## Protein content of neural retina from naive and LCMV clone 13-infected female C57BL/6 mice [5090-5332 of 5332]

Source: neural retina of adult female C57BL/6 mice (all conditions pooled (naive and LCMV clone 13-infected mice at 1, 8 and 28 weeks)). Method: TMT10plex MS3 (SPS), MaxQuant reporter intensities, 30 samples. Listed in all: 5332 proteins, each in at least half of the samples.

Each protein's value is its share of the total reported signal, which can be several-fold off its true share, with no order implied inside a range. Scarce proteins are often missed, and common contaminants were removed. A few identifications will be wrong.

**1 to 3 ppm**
* Adam9 (Disintegrin and metalloproteinase domain-containing protein 9) [Q61072]
* Akap13 (A-kinase anchor protein 13) [E9Q394]
* Arl5b (ADP-ribosylation factor-like protein 5B) [Q9D4P0]
* B9d1 (B9 domain-containing protein 1) [Q9R1S0]
* Bnip1 (Vesicle transport protein SEC20) [Q6QD59]
* C2cd2 (C2 domain-containing protein 2) [E9Q3C1]
* Camkk2 (Calcium/calmodulin-dependent protein kinase kinase 2) [Q8C078]
* Carmil2 (Capping protein, Arp2/3 and myosin-I linker protein 2) [Q3V3V9]
* Clock (Circadian locomoter output cycles protein kaput) [O08785]
* Cnga3 (Cyclic nucleotide-gated channel alpha-3) [Q9JJZ8]
* Col6a1 (Collagen alpha-1(VI) chain) [Q04857]
* Cttnbp2nl (CTTNBP2 N-terminal-like protein) [Q99LJ0]
* Dcaf5 (DDB1- and CUL4-associated factor 5) [Q80T85]
* Dcun1d3 (DCN1-like protein 3) [Q8K0V2]
* Dmwd (Dystrophia myotonica WD repeat-containing protein) [Q08274]
* E2f4 (Transcription factor E2F4) [Q8R0K9]
* Ehmt2 (Histone-lysine N-methyltransferase EHMT2) [Q9Z148]
* Eif2ak4 (eIF-2-alpha kinase GCN2) [Q9QZ05]
* Elp6 (Elongator complex protein 6) [Q8BK75]
* Epg5 (Ectopic P granules protein 5 homolog) [Q80TA9]
* Fhip1a (FHF complex subunit HOOK-interacting protein 1A) [Q505K2]
* Fn1 (Fibronectin) [P11276]
* Fsd1 (Fibronectin type III and SPRY domain-containing protein 1) [Q7TPM6]
* Ftsj3 (pre-rRNA 2'-O-ribose RNA methyltransferase FTSJ3) [Q9DBE9]
* Gdpd5 (Glycerophosphodiester phosphodiesterase domain-containing protein 5) [Q640M6]
* Gfm2 (Ribosome-releasing factor 2, mitochondrial) [Q8R2Q4]
* Gigyf1 (GRB10-interacting GYF protein 1) [Q99MR1]
* Glipr2 (Golgi-associated plant pathogenesis-related protein 1) [Q9CYL5]
* Gpc1 (Glypican-1) [Q9QZF2]
* Gse1 (Genetic suppressor element 1) [Q3U3C9]
* Gys1 (Glycogen [starch] synthase, muscle) [Q9Z1E4]
* Hcn4 (Potassium/sodium hyperpolarization-activated cyclic nucleotide-gated channel 4) [O70507]
* Herc2 (E3 ubiquitin-protein ligase HERC2) [Q4U2R1]
* Ift25 (Intraflagellar transport protein 25 homolog) [Q9D6H2]
* Ift52 (Intraflagellar transport protein 52 homolog) [Q62559]
* Il6st (Interleukin-6 receptor subunit beta) [Q00560]
* Inppl1 (Phosphatidylinositol 3,4,5-trisphosphate 5-phosphatase 2) [Q6P549]
* Ints6 (Integrator complex subunit 6) [Q6PCM2]
* Irf7 (Interferon regulatory factor 7) [P70434]
* Itga6 (Integrin alpha-6) [Q61739]
* Ivns1abp (Influenza virus NS1A-binding protein homolog) [Q920Q8]
* Kank2 (KN motif and ankyrin repeat domain-containing protein 2) [Q8BX02]
* Kat5 (Histone acetyltransferase KAT5) [Q8CHK4]
* Kcnma1 (Calcium-activated potassium channel subunit alpha-1) [Q08460]
* Kmt2b (Histone-lysine N-methyltransferase 2B) [O08550]
* Kmt2d (Histone-lysine N-methyltransferase 2D) [Q6PDK2]
* Lgi1 (Leucine-rich glioma-inactivated protein 1) [Q9JIA1]
* Lrch3 (DISP complex protein LRCH3) [Q8BVU0]
* Lrrc8b (Volume-regulated anion channel subunit LRRC8B) [Q5DU41]
* Lsg1 (Large subunit GTPase 1 homolog) [Q3UM18]
* Mdc1 (Mediator of DNA damage checkpoint protein 1) [Q5PSV9]
* Meak7 (MTOR-associated protein MEAK7) [Q8K0P3]
* Mest (Mesoderm-specific transcript protein) [Q07646]
* Micall1 (MICAL-like protein 1) [Q8BGT6]
* Mks1 (Tectonic-like complex member MKS1) [Q5SW45]
* Mocs1 (Molybdenum cofactor biosynthesis protein 1) [Q5RKZ7]
* Mospd2 (Motile sperm domain-containing protein 2) [Q9CWP6]
* Mrpl38 (Large ribosomal subunit protein mL38) [Q8K2M0]
* Mta3 (Metastasis-associated protein MTA3) [Q924K8]
* Mtres1 (Mitochondrial transcription rescue factor 1) [Q9CQF4]
* Nckipsd (NCK-interacting protein with SH3 domain) [Q9ESJ4]
* Nrip2 (Nuclear receptor-interacting protein 2) [Q9JHR9]
* Odr4 (Protein odr-4 homolog) [Q4PJX1]
* P01636 (Ig kappa chain V-V region MOPC 149)
* P4htm (Transmembrane prolyl 4-hydroxylase) [Q8BG58]
* Pakap (PALM2-AKAP2 fusion protein) [O54931]
* Pcdh15 (Protocadherin-15) [Q99PJ1]
* Pde2a (cGMP-dependent 3',5'-cyclic phosphodiesterase) [Q922S4]
* Pde3a (cGMP-inhibited 3',5'-cyclic phosphodiesterase 3A) [Q9Z0X4]
* Pde8a (High affinity cAMP-specific and IBMX-insensitive 3',5'-cyclic phosphodiesterase 8A) [O88502]
* Pde8b (High affinity cAMP-specific and IBMX-insensitive 3',5'-cyclic phosphodiesterase 8B) [E9Q4S1]
* Pgbd5 (PiggyBac transposable element-derived protein 5) [D3YZI9]
* Pgghg (Protein-glucosylgalactosylhydroxylysine glucosidase) [Q8BP56]
* Pias3 (E3 SUMO-protein ligase PIAS3) [O54714]
* Pkp1 (Plakophilin-1) [P97350]
* Polr1g (DNA-directed RNA polymerase I subunit RPA34) [Q76KJ5]
* Ppp1r16a (Protein phosphatase 1 regulatory subunit 16A) [Q923M0]
* Prrc2b (Protein PRRC2B) [Q7TPM1]
* Prune2 (Protein prune homolog 2) [Q52KR3]
* Ptpn12 (Tyrosine-protein phosphatase non-receptor type 12) [P35831]
* Ptpn4 (Tyrosine-protein phosphatase non-receptor type 4) [Q9WU22]
* Qtrt1 (Queuine tRNA-ribosyltransferase catalytic subunit 1) [Q9JMA2]
* Rab11fip2 (Rab11 family-interacting protein 2) [G3XA57]
* Rabep2 (Rab GTPase-binding effector protein 2) [Q91WG2]
* Ralyl (RNA-binding Raly-like protein) [Q8BTF8]
* Rce1 (CAAX prenyl protease 2) [P57791]
* Reln (Reelin) [Q60841]
* Rnf169 (E3 ubiquitin-protein ligase RNF169) [E9Q7F2]
* Rrp8 (Ribosomal RNA-processing protein 8) [Q9DB85]
* Sdf2l1 (Stromal cell-derived factor 2-like protein 1) [Q9ESP1]
* Serpina3n/Serpina3g (Serine protease inhibitor A3N) [Q91WP6]
* Slc25a40 (Mitochondrial glutathione transporter SLC25A40) [Q8BGP6]
* Slc30a3 (Probable proton-coupled zinc antiporter SLC30A3) [P97441]
* Smarca1 (SWI/SNF-related matrix-associated actin-dependent regulator of chromatin subfamily A member 1) [Q6PGB8]
* Smg8 (Nonsense-mediated mRNA decay factor SMG8) [Q8VE18]
* Snx14 (Sorting nexin-14) [Q8BHY8]
* Snx16 (Sorting nexin-16) [Q8C080]
* Snx17 (Sorting nexin-17) [Q8BVL3]
* Sorbs3 (Vinexin) [Q9R1Z8]
* Sra1 (Steroid receptor RNA activator 1) [Q80VJ2]
* Srbd1 (S1 RNA-binding domain-containing protein 1) [Q497V5]
* Suz12 (Polycomb protein Suz12) [Q80U70]
* Tanc2 (Protein TANC2) [A2A690]
* Tcp11 (T-complex protein 11) [Q01755]
* Tctn1 (Tectonic-1) [Q8BZ64]
* Tgfbrap1 (Transforming growth factor-beta receptor-associated protein 1) [Q3UR70]
* Tk2 (Thymidine kinase 2, mitochondrial) [Q9R088]
* Tmem67 (Meckelin) [Q8BR76]
* Tprkb (EKC/KEOPS complex subunit Tprkb) [Q8QZZ7]
* Ube2g1 (Ubiquitin-conjugating enzyme E2 G1) [P62254]
* Ubn1 (Ubinuclein-1) [Q4G0F8]
* Ubxn8 (UBX domain-containing protein 8) [Q9QZ49]
* Utp15 (U3 small nucleolar RNA-associated protein 15 homolog) [Q8C7V3]
* Vasp (Vasodilator-stimulated phosphoprotein) [P70460]
* Washc1 (WASH complex subunit 1) [Q8VDD8]
* Wdtc1 (WD and tetratricopeptide repeats protein 1) [Q80ZK9]
* Whr1 (Winged helix repair factor 1) [Q9JHN8]
* Zbtb4 (Zinc finger and BTB domain-containing protein 4) [Q5F293]
* Znf609 (Zinc finger protein 609) [Q8BZ47]

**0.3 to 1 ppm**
* Afm (Afamin) [O89020]
* Alg3 (Dol-P-Man:Man(5)GlcNAc(2)-PP-Dol alpha-1,3-mannosyltransferase) [Q8K2A8]
* Aoc3 (Amine oxidase [copper-containing] 3) [O70423]
* Apbb1 (Amyloid beta precursor protein binding family B member 1) [Q9QXJ1]
* Asf1a (Histone chaperone ASF1A) [Q9CQE6]
* Atf7ip (Activating transcription factor 7-interacting protein 1) [Q7TT18]
* Atp9b (Probable phospholipid-transporting ATPase IIB) [P98195]
* B9d2 (B9 domain-containing protein 2) [Q3UK10]
* Bag4 (BAG family molecular chaperone regulator 4) [Q8CI61]
* Begain (Brain-enriched guanylate kinase-associated protein) [Q68EF6]
* Bgn (Biglycan) [P28653]
* Cacng2 (Voltage-dependent calcium channel gamma-2 subunit) [O88602]
* Ccndbp1 (Cyclin-D1-binding protein 1) [Q3TVC7]
* Cdc42ep1 (Cdc42 effector protein 1) [Q91W92]
* Cdh13 (Cadherin-13) [Q9WTR5]
* Cenpe (Centromere-associated protein E) [Q6RT24]
* Cep41 (Centrosomal protein of 41 kDa) [Q99NF3]
* Chd1l (Chromodomain-helicase-DNA-binding protein 1-like) [Q9CXF7]
* Ciao3 (Cytosolic iron-sulfur assembly component 3) [Q7TMW6]
* Col9a2 (Collagen alpha-2(IX) chain) [Q07643]
* Cpd (Carboxypeptidase D) [O89001]
* Crtc3 (CREB-regulated transcription coactivator 3) [Q91X84]
* Ctsl (Procathepsin L) [P06797]
* Ddhd2 (Triacylglycerol hydrolase DDHD2) [Q80Y98]
* Dgat1 (Diacylglycerol O-acyltransferase 1) [Q9Z2A7]
* Eepd1 (Endonuclease/exonuclease/phosphatase family domain-containing protein 1) [Q3TGW2]
* Elavl2 (ELAV-like protein 2) [Q60899]
* Fbxo30 (F-box only protein 30) [Q8BJL1]
* Fig4 (Polyphosphoinositide phosphatase) [Q91WF7]
* Foxk2 (Forkhead box protein K2) [Q3UCQ1]
* Fyn (Tyrosine-protein kinase Fyn) [P39688]
* G6pc3 (Glucose-6-phosphatase 3) [Q6NSQ9]
* Galnt4 (Polypeptide N-acetylgalactosaminyltransferase 4) [O08832]
* Gbp5 (Guanylate-binding protein 5) [Q8CFB4]
* Ggact (Gamma-glutamylaminecyclotransferase) [Q923B0]
* Gle1 (mRNA export factor GLE1) [Q8R322]
* Gon7 (EKC/KEOPS complex subunit GON7) [P0C8B4]
* H2-Aa (H-2 class II histocompatibility antigen, A-U alpha chain) [P14438]
* Hira (Protein HIRA) [Q61666]
* Hlcs (Biotin--protein ligase) [Q920N2]
* Homer2 (Homer protein homolog 2) [Q9QWW1]
* Ica1 (Islet cell autoantigen 1) [P97411]
* Ifi35 (Interferon-induced 35 kDa protein homolog) [Q9D8C4]
* Ift88 (Intraflagellar transport protein 88 homolog) [Q61371]
* Igkv12-41 (Immunoglobulin kappa chain variable 12-41) [P01635]
* Ino80c (INO80 complex subunit C) [Q8BHA0]
* Inpp5j (Phosphatidylinositol 4,5-bisphosphate 5-phosphatase A) [P59644]
* Ints5 (Integrator complex subunit 5) [Q8CHT3]
* Iqsec2 (IQ motif and SEC7 domain-containing protein 2) [Q5DU25]
* Irgq (Immunity-related GTPase family Q protein) [Q8VIM9]
* Kdm1b (Lysine-specific histone demethylase 1B) [Q8CIG3]
* Klhl22 (Kelch-like protein 22) [Q99JN2]
* Leng1 (Leukocyte receptor cluster member 1 homolog) [Q9DB98]
* Lmbrd2 (G-protein coupled receptor-associated protein LMBRD2) [Q8C561]
* Lpcat4 (Lysophospholipid acyltransferase LPCAT4) [Q6NVG1]
* Lpp (Lipoma-preferred partner homolog) [Q8BFW7]
* Lxn (Latexin) [P70202]
* Lynx1 (Ly-6/neurotoxin-like protein 1) [P0DP60]
* Macir (Macrophage immunometabolism regulator) [Q8VEB3]
* Map2k5 (Dual specificity mitogen-activated protein kinase kinase 5) [Q9WVS7]
* Map3k4 (Mitogen-activated protein kinase kinase kinase 4) [O08648]
* Mcoln1 (Mucolipin-1) [Q99J21]
* Mea1 (Male-enhanced antigen 1) [Q64327]
* Mical1 ([F-actin]-monooxygenase MICAL1) [Q8VDP3]
* Mier1 (Mesoderm induction early response protein 1) [Q5UAK0]
* Miga2 (Mitoguardin 2) [Q8BK03]
* Minpp1 (Multiple inositol polyphosphate phosphatase 1) [Q9Z2L6]
* Mpnd (MPN domain-containing protein) [Q3TV65]
* Mre11 (Double-strand break repair protein MRE11) [Q61216]
* Mvb12b (Multivesicular body subunit 12B) [Q6KAU4]
* Myadm (Myeloid-associated differentiation marker) [O35682]
* Nccrp1 (F-box only protein 50) [G3X9C2]
* Nes (Nestin) [Q6P5H2]
* Nf2 (Merlin) [P46662]
* Nop14 (Nucleolar protein 14) [Q8R3N1]
* Phc3 (Polyhomeotic-like protein 3) [Q8CHP6]
* Pip4p2 (Type 2 phosphatidylinositol 4,5-bisphosphate 4-phosphatase) [Q9CZX7]
* Plcxd2 (PI-PLC X domain-containing protein 2) [B2RXA1]
* Pmvk (Phosphomevalonate kinase) [Q9D1G2]
* Pno1 (RNA-binding protein PNO1) [Q9CPS7]
* Pnpla6 (Patatin-like phospholipase domain-containing protein 6) [Q3TRM4]
* Ppp1r3f (Protein phosphatase 1 regulatory subunit 3F) [Q9JIG4]
* Prdm10 (PR domain zinc finger protein 10) [Q3UTQ7]
* Prelp (Prolargin) [Q9JK53]
* Prrt2 (Proline-rich transmembrane protein 2) [E9PUL5]
* Ptpn9 (Tyrosine-protein phosphatase non-receptor type 9) [O35239]
* Radil (Ras-associating and dilute domain-containing protein) [Q69Z89]
* Rb1 (Retinoblastoma-associated protein) [P13405]
* Rfx2/Rfx3 (DNA-binding protein RFX2) [P48379]
* Rgs7bp (Regulator of G-protein signaling 7-binding protein) [Q8BQP9]
* Rims3 (Regulating synaptic membrane exocytosis protein 3) [Q80U57]
* Rint1 (RAD50-interacting protein 1) [Q8BZ36]
* Rnaseh2c (Ribonuclease H2 subunit C) [Q9CQ18]
* Rnf126 (E3 ubiquitin-protein ligase RNF126) [Q91YL2]
* Rnf213 (E3 ubiquitin-protein ligase RNF213) [E9Q555]
* Sgsm1 (Small G protein signaling modulator 1) [Q8BPQ7]
* Shroom2 (Protein Shroom2) [A2ALU4]
* Sipa1l2 (Signal-induced proliferation-associated 1-like protein 2) [Q80TE4]
* Slc33a1 (Acetyl-coenzyme A transporter 1) [Q99J27]
* Snx4 (Sorting nexin-4) [Q91YJ2]
* Sowahc (Ankyrin repeat domain-containing protein SOWAHC) [Q8C0J6]
* Spns1 (Protein spinster homolog 1) [Q8R0G7]
* Stx17 (Syntaxin-17) [Q9D0I4]
* Syngap1 (Ras/Rap GTPase-activating protein SynGAP) [F6SEU4]
* Tbc1d22a (TBC1 domain family member 22A) [Q8R5A6]
* Tbck (TBC domain-containing protein kinase-like protein) [Q8BM85]
* Tfdp1 (Transcription factor Dp-1) [Q08639]
* Tgfb2 (Transforming growth factor beta-2 proprotein) [P27090]
* Tmem115 (Transmembrane protein 115) [Q9WUH1]
* Trim67 (Tripartite motif-containing protein 67) [Q505D9]
* Trmt10c (tRNA methyltransferase 10 homolog C) [Q3UFY8]
* Ttf1 (Transcription termination factor 1) [Q62187]
* Txlng (Gamma-taxilin) [Q8BHN1]
* Txnrd3 (Thioredoxin reductase 3) [Q99MD6]
* Unc119b (Protein unc-119 homolog B) [Q8C4B4]
* Xpr1 (Solute carrier family 53 member 1) [Q9Z0U0]
* Zfp41 (Zinc finger protein 41) [Q02526]
* Znf593 (Zinc finger protein 593) [Q9DB42]
* Znf652 (Zinc finger protein 652) [Q5DU09]

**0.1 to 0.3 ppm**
* Jade2 (E3 ubiquitin-protein ligase Jade-2) [Q6ZQF7]
* Pwp1 (Periodic tryptophan protein 1 homolog) [Q99LL5]
* Sdc4 (Syndecan-4) [O35988]
* Tmem50b (Transmembrane protein 50B) [Q9D1X9]
* Vps37c (Vacuolar protein sorting-associated protein 37C) [Q8R105]